**PF3D7_1251000 – HSP20-like chaperone, putative in Plasmodium falciparum [A0A144A1J3]**

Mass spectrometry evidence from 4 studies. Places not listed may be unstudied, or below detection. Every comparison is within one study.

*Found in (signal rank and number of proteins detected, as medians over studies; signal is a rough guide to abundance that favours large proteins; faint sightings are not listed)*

* stage V gametocytes; #440 of 2300 (1 study)
* cultured cells; #780 of 4100 (1 study)
* gametocytes; #810 of 2400 (1 study)

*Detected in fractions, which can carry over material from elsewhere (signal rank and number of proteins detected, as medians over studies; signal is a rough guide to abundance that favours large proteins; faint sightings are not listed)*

* gametocytes, 45-60% sucrose fraction; #240 of 1700 (1 study)
* gametocytes, 35-45% sucrose fraction; #360 of 1700 (1 study)

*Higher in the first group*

* Plasmodium falciparum IGP2 gametocytes in cultured human red blood cells | DPL deletion vs wild type, day 6 | 1.6× (n=4)
* Plasmodium falciparum IGP2 gametocytes in cultured human red blood cells | DPL deletion vs wild type, day 9 | 2× (n=4)

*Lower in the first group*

* Plasmodium falciparum parasites in cultured human red blood cells, whole cell lysate | GID1 knockout vs wild type | 2.3× (n=5)
* Plasmodium falciparum parasites in cultured human red blood cells, whole cell lysate | GID2 knockout vs wild type | 2× (n=5)